PS 37:4

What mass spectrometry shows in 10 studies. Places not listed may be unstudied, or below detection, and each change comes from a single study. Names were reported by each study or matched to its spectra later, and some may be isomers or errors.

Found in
kidney (Mus musculus) [3 studies]
liver (Mus musculus) [3 studies]
sciatic nerve (Mus musculus) [3 studies]
prostate (Homo sapiens) [1 study]
frontal cortex (Homo sapiens) [1 study]
blood plasma (Mus musculus) [1 study]
retina (Mus musculus) [1 study]
dorsal root ganglion (Mus musculus) [1 study]
adipose tissue (Mus musculus) [1 study]

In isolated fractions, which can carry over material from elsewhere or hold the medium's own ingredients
frontal cortex, extracellular vesicles (Homo sapiens) [1 study]

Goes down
kidney of 8-10 week old male C57BL/6J mice; Fads2 knockout vs wild type: 2.7× (n=3)
liver of 8-10 week old male C57BL/6J mice; Fads2 knockout vs wild type: 2.3× (n=3)